Homo sapiens Protein NOXP20 (FAM114A1) (entries 1 to 214 of 643)

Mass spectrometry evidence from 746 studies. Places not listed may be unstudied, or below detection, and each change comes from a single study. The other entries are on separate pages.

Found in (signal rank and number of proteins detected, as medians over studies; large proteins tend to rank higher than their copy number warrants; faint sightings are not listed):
lentoid bodies [rank 350 of 8700 (1 study)]
osteoblasts [rank 350 of 7100 (1 study)]
HFFF-TERT fibroblasts (Homo sapiens with human cytomegalovirus) [rank 340 of 5800 (1 study)]
dental pulp stem cells [rank 300 of 4400 (1 study)]
pericytes (Homo sapiens with Severe acute respiratory syndrome coronavirus 2) [rank 430 of 6500 (1 study)]
fibroblasts (Homo sapiens with Murine respirovirus) [rank 460 of 7300 (1 study)]
pericytes (Homo sapiens with Human immunodeficiency virus 1 with Severe acute respiratory syndrome coronavirus 2) [rank 450 of 6500 (1 study)]
articular chondrocytes [rank 480 of 7200 (1 study)]
VL-17A cells [rank 450 of 6100 (1 study)]
BJ fibroblasts [rank 290 of 2500 (1 study)]
MRC-5 cells (Homo sapiens with Simian adenovirus Y25 with Severe acute respiratory syndrome coronavirus 2) [rank 450 of 5900 (1 study)]
synovial fibroblasts [rank 370 of 4100 (2 studies, 320 to 420)]
myoblasts (Homo sapiens with Zika virus) [rank 350 of 3300 (1 study)]
bone marrow stromal stem cells [rank 390 of 3700 (1 study)]
HFFF-TERT fibroblasts [rank 540 of 6900 (2 studies, 490 to 580)]
hTERT RPE-1 cells [rank 560 of 7100 (3 studies, 500 to 690)]
HFFF2 cells [rank 540 of 6700 (1 study)]
SK-MEL-2 cells [rank 540 of 6600 (1 study)]
mesenchymal stem cells [rank 550 of 6300 (3 studies, 380 to 560)]
AC16 cells (Homo sapiens with Severe acute respiratory syndrome coronavirus 2) [rank 460 of 4400 (1 study)]
HFFF-TERT fibroblasts (Homo sapiens with Vaccinia virus) [rank 580 of 6900 (2 studies)]
meibomian gland carcinoma cells [rank 430 of 3800 (1 study)]
sputum [rank 320 of 2000 (1 study)]
luminal progenitor cells [rank 550 of 5800 (1 study)]
cancer-associated fibroblasts [rank 590 of 6700 (2 studies, 550 to 630)]
MRC-5 cells [rank 450 of 3500 (3 studies, 430 to 500)]
BJ-5ta cells [rank 600 of 6400 (1 study)]
trophectoderm stem cells [rank 420 of 3000 (1 study)]
HCA2 fibroblasts [rank 340 of 2000 (1 study)]
UPMM2 cells [rank 440 of 3000 (1 study)]
SNU-387 cells [rank 660 of 6300 (2 studies, 450 to 860)]
KGN cells [rank 530 of 4100 (3 studies, 490 to 800)]
UPMM3 cells [rank 490 of 3200 (1 study)]
pericytes [rank 700 of 6500 (1 study)]
kidney tubular epithelial cells [rank 830 of 9200 (1 study)]
prostate cancer organoids [rank 750 of 7100 (1 study)]
olfactory neuroepithelial cells [rank 480 of 2900 (1 study)]
myoblasts [rank 470 of 2700 (2 studies, 360 to 580)]
GAMG cells [rank 770 of 7000 (2 studies, 560 to 980)]
foreskin fibroblasts [rank 510 of 3000 (3 studies, 510 to 740)]
bone marrow mesenchymal stromal cells [rank 650 of 4800 (2 studies, 510 to 790)]
cardiac fibroblasts [rank 540 of 3200 (2 studies, 300 to 770)]
LX-2 cells [rank 830 of 7300 (2 studies, 650 to 1000)]
LM2 cells [rank 830 of 7400 (1 study)]
internal thoracic artery endothelial cells [rank 540 of 3000 (1 study)]
bone marrow stromal cells [rank 520 of 2800 (2 studies, 460 to 580)]
mesangial cells [rank 820 of 6800 (1 study)]
U-87 MG cells [rank 860 of 7400 (3 studies, 420 to 2000)]
placenta barrier model [rank 860 of 7000 (1 study)]
skeletal muscle myotubes [rank 610 of 3400 (2 studies, 320 to 900)]
cartilage chondrocytes [rank 580 of 3100 (1 study)]
coronary artery smooth muscle cells [rank 640 of 3600 (2 studies, 360 to 920)]
ARPE-19 cells [rank 870 of 6600 (2 studies, 850 to 890)]
Tig120 fibroblasts [rank 630 of 3500 (1 study)]
cytotrophoblast progenitor cells [rank 580 of 2900 (1 study)]
skin fibroblasts [rank 690 of 3900 (10 studies, middle half 500 to 800)]
dermal fibroblasts [rank 840 of 5300 (10 studies, middle half 560 to 970)]
hTERT-BJ-5ta fibroblasts [rank 550 of 2300 (1 study)]
endothelial cells [rank 770 of 4300 (1 study)]
bone marrow mesenchymal stem cells [rank 760 of 4000 (3 studies, 710 to 900)]
HFFF-TERT fibroblasts (Homo sapiens with Human betaherpesvirus 5) [rank 1000 of 7000 (2 studies, 820 to 1200)]
adipose-derived stem cells [rank 670 of 3100 (1 study)]
bone marrow mesenchymal progenitor cells [rank 710 of 3500 (1 study)]
A-498 cells [rank 890 of 5300 (2 studies, 480 to 1300)]
HFF-1 cells (Homo sapiens with Monkeypox virus) [rank 680 of 3000 (1 study)]
aortic smooth muscle cells [rank 900 of 5300 (1 study)]
DKFZ-BT66 cells [rank 970 of 5700 (1 study)]
QH cells [rank 770 of 3500 (1 study)]
fibroblasts [rank 980 of 5700 (6 studies, 470 to 2000)]
coronary artery endothelial cells [rank 820 of 3900 (4 studies, 500 to 1700)]
synovial membrane [rank 1100 of 7000 (1 study)]
RERF-LC-KJ cells [rank 760 of 3300 (1 study)]
BT40 cells [rank 900 of 4600 (1 study)]
HFF-1 cells [rank 910 of 4700 (4 studies, 660 to 1200)]
skin organoid epidermis [rank 1100 of 7100 (1 study)]
gingival fibroblasts (Homo sapiens with Human alphaherpesvirus 1) [rank 980 of 5200 (1 study)]
Hs 578T cells [rank 1000 of 5600 (2 studies, 460 to 1600)]
hepatic stellate cells [rank 1100 of 6400 (1 study)]
SK-N-SH cells (Homo sapiens with Severe acute respiratory syndrome coronavirus 2) [rank 930 of 4600 (1 study)]
SGBS preadipocytes [rank 710 of 2600 (1 study)]
organotypic epidermis [rank 1100 of 6700 (1 study)]
intestinal epithelial cell monolayers [rank 1000 of 5500 (1 study)]
BxPC-3 cells [rank 820 of 3400 (2 studies)]
IMR-90 cells [rank 1200 of 7500 (1 study)]
metastatic pancreatic ductal adenocarcinoma tumor [rank 1200 of 7000 (1 study)]
liver endothelial cells [rank 1300 of 8400 (1 study)]
WI-38 cells [rank 730 of 2500 (1 study)]
RPE1 cells [rank 920 of 3800 (4 studies, 410 to 1700)]
lung microvascular endothelial cells [rank 1000 of 4600 (1 study)]
fibroblasts (Homo sapiens with human cytomegalovirus) [rank 1200 of 6600 (1 study)]
HFF-1 cells (Homo sapiens with Human betaherpesvirus 5) [rank 1100 of 5100 (1 study)]
bronchial epithelial cells (Homo sapiens with Severe acute respiratory syndrome coronavirus 2) [rank 1100 of 5400 (1 study)]
cardiac endothelial cells [rank 1400 of 8400 (1 study)]
valve interstitial cells [rank 1300 of 7600 (1 study)]
blood outgrowth endothelial cells [rank 1400 of 8300 (1 study)]
midbrain organoids [rank 1200 of 6300 (1 study)]
intestine [rank 730 of 2200 (1 study)]
786-O cells [rank 740 of 2200 (1 study)]
HFFF2 cells (Homo sapiens with Human betaherpesvirus 5) [rank 1300 of 6800 (1 study)]
endometrial stromal cells [rank 570 of 1300 (1 study)]
lung endothelial cells [rank 1500 of 8500 (1 study)]
bronchial epithelial cells (Homo sapiens with Severe acute respiratory syndrome-related coronavirus) [rank 1200 of 5400 (1 study)]
brown adipocytes [rank 890 of 3100 (1 study)]
anterior lens capsule [rank 1200 of 5500 (1 study)]
cholangiocytes [rank 1400 of 7500 (1 study)]
adrenal gland [rank 1300 of 6300 (3 studies, 1100 to 3000)]
osteosarcoma cells [rank 1400 of 7100 (1 study)]
glioblastoma cells [rank 1400 of 6800 (4 studies, 1200 to 4100)]
H4 cells [rank 1200 of 5100 (1 study)]
jejunal enterocytes [rank 1300 of 6200 (1 study)]
adrenal medulla [rank 830 of 2400 (1 study)]
kidney endothelial cells [rank 1600 of 8500 (1 study)]
HK-2 cells (Homo sapiens with Severe acute respiratory syndrome coronavirus 2) [rank 1100 of 4300 (1 study)]
intestinal organoid monolayers (Homo sapiens with microbial community) [rank 1400 of 6300 (1 study)]
DKFZ-BT40 cells [rank 1300 of 5600 (1 study)]
bronchial epithelial cells [rank 1300 of 5500 (1 study)]
iPSC-derived astrocytes (Homo sapiens with JC polyomavirus) [rank 1500 of 7600 (1 study)]
SK-MEL-28 cells [rank 1800 of 11000 (1 study)]
HUVEC [rank 1400 of 6300 (6 studies, 740 to 1900)]
anus [rank 890 of 2600 (1 study)]
MDA-MB-415 cells [rank 1100 of 4000 (1 study)]
dermal lymphatic endothelial cells [rank 1200 of 4600 (1 study)]
HCCLM3 cells [rank 1400 of 5800 (1 study)]
hepatocyte-like cells [rank 1000 of 3300 (1 study)]
iPSC-derived endothelial cells [rank 1500 of 6700 (1 study)]
NCI-H1568 cells [rank 1500 of 7200 (1 study)]
liver spheroids [rank 1400 of 5900 (1 study)]
SNU-475 cells [rank 580 of 1000 (1 study)]
colon goblet cells [rank 1500 of 6800 (1 study)]
AsPC-1 cells [rank 1200 of 4000 (3 studies, 1100 to 1300)]
HFE cells [rank 750 of 1700 (1 study)]
aortic valve [rank 1100 of 3800 (1 study)]
myotubes [rank 930 of 2500 (3 studies, 660 to 1100)]
brain endothelial cells [rank 1700 of 8500 (1 study)]
pancreatic tumor [rank 1300 of 5100 (4 studies, 970 to 1700)]
testicular peritubular cells [rank 940 of 2600 (2 studies, 580 to 1300)]
SK-OV-3 cells [rank 1200 of 3900 (5 studies, 770 to 1900)]
esophagus [rank 1300 of 4600 (4 studies, 390 to 2400)]
MDA-MB-231 cells [rank 1300 of 4600 (32 studies, middle half 890 to 1900)]
NCI-H2030 cells [rank 1400 of 5600 (2 studies, 1400 to 1500)]
menstrual blood-derived mesenchymal stem cells [rank 690 of 1300 (1 study)]
endothelial colony forming cells [rank 1800 of 8300 (1 study)]
infrarenal aorta [rank 940 of 2300 (1 study)]
glioblastoma stem cells [rank 1100 of 3400 (1 study)]
MD55A3 cells [rank 1700 of 7700 (1 study)]
umbilical vein endothelial cells [rank 1300 of 4100 (6 studies, 830 to 1900)]
amnion [rank 920 of 2100 (1 study)]
A549-ACE2 cells (Homo sapiens with Severe acute respiratory syndrome-related coronavirus) [rank 1500 of 5700 (1 study)]
aortic endothelial cells [rank 1600 of 6100 (2 studies, 1500 to 1700)]
astrocytes (Homo sapiens with Severe acute respiratory syndrome coronavirus 2) [rank 1500 of 5600 (1 study)]
ABC-1 cells [rank 1200 of 3300 (1 study)]
jejunal mucosa [rank 1600 of 6400 (1 study)]
hepatic progenitor cells [rank 1200 of 3400 (1 study)]
liver sinusoidal endothelial cells [rank 1700 of 6800 (1 study)]
Caco-2 cells [rank 1500 of 5200 (5 studies, 1000 to 4700)]
renal proximal tubular epithelial cells (Homo sapiens with BK polyomavirus) [rank 1800 of 7500 (1 study)]
renal proximal tubular epithelial cells [rank 1800 of 7500 (1 study)]
adipocytes [rank 1300 of 3700 (2 studies, 1100 to 1400)]
carotid atherosclerotic plaque [rank 1400 of 4400 (1 study)]
pancreatic tumor stroma [rank 910 of 1900 (1 study)]
podocytes [rank 1000 of 2400 (1 study)]
colon submucosa/wall [rank 1100 of 3000 (1 study)]
transplanted colon organoids [rank 1400 of 4700 (1 study)]
mitral valve [rank 1100 of 3000 (1 study)]
iPSC-derived dopaminergic neurons [rank 2000 of 8800 (1 study)]
NCI-H1650 cells [rank 1200 of 3300 (1 study)]
paraganglioma [rank 1200 of 3500 (1 study)]
urinary bladder [rank 1400 of 4600 (1 study)]
epidermal keratinocytes [rank 770 of 1300 (1 study)]
tear fluid [rank 1200 of 3100 (4 studies, 670 to 1500)]
colon mucosa [rank 1300 of 3700 (4 studies, 1000 to 1500)]
cultured breast cell line [rank 1800 of 6900 (1 study)]
HepaRG cells [rank 1000 of 2200 (2 studies, 610 to 1400)]
H1299 cells [rank 1800 of 7300 (3 studies, 1800 to 2900)]
BEAS-2B cells [rank 1500 of 5100 (2 studies, 1500 to 1600)]
low-grade serous ovarian carcinoma cell lines [rank 1600 of 5500 (1 study)]
femoral artery [rank 1300 of 3600 (1 study)]
NCI-H838 cells [rank 1200 of 3100 (1 study)]
induced hepatocytes [rank 1700 of 5900 (1 study)]
PANC-1 and stellate cell co-culture [rank 1000 of 2200 (1 study)]
U251 cells [rank 1600 of 5400 (3 studies, 1400 to 4300)]
1BR3-hTERT cells [rank 1900 of 7400 (1 study)]
SaOS-2 cells [rank 1600 of 5400 (2 studies, 1200 to 2100)]
N/TERT keratinocytes [rank 1500 of 4700 (1 study)]
AC16 cells [rank 1800 of 6500 (2 studies, 1700 to 2000)]
urothelial cells (Homo sapiens with BK polyomavirus) [rank 2000 of 7500 (1 study)]
hepatocytes [rank 1400 of 3500 (7 studies, 1000 to 1900)]
pancreatic cancer cell lines [rank 1400 of 3500 (1 study)]
A549 cells (Homo sapiens with Simian adenovirus Y25 with Severe acute respiratory syndrome coronavirus 2) [rank 1800 of 6400 (1 study)]
prostate [rank 1600 of 4700 (2 studies, 1000 to 2100)]
prostate cancer cells [rank 1800 of 5800 (2 studies, 1300 to 2200)]
tonsil [rank 1100 of 2200 (1 study)]
astrocytes (Homo sapiens with Human immunodeficiency virus 1 with Severe acute respiratory syndrome coronavirus 2) [rank 1700 of 5600 (1 study)]
cardiac microtissues [rank 1200 of 2800 (1 study)]
iPSC-derived astrocytes [rank 1900 of 6800 (4 studies, 1400 to 4000)]
liver [rank 1600 of 4700 (19 studies, middle half 1100 to 2000)]
MFM223 and MDA-MB-231 cells [rank 2000 of 6900 (1 study)]
OKF6/TERT1 cells [rank 1500 of 4100 (1 study)]
Hs 766T cells [rank 1200 of 2700 (1 study)]
BT-549 cells [rank 1800 of 5900 (4 studies, 780 to 2800)]
muscle-tendon tissue [rank 1300 of 3000 (1 study)]
enteroids [rank 1900 of 6300 (1 study)]
pancreas [rank 1600 of 4500 (5 studies, 1400 to 3800)]
PNT1A cells [rank 1700 of 5300 (1 study)]
Huh7 cells (Homo sapiens with SARS coronavirus) [rank 1900 of 6500 (1 study)]
iPSC-derived myoblasts [rank 1800 of 5700 (1 study)]
choroid plexus organoids [rank 1900 of 6300 (1 study)]
neuroepithelial stem cells [rank 1400 of 3200 (1 study)]
left atrium [rank 1800 of 5300 (1 study)]
LNCaP AI cells [rank 2000 of 6700 (1 study)]
cultured adipocytes [rank 1900 of 6000 (1 study)]
mural thrombus [rank 1000 of 1700 (1 study)]
placenta [rank 1200 of 2500 (1 study)]
nasal mucosa [rank 1500 of 4000 (1 study)]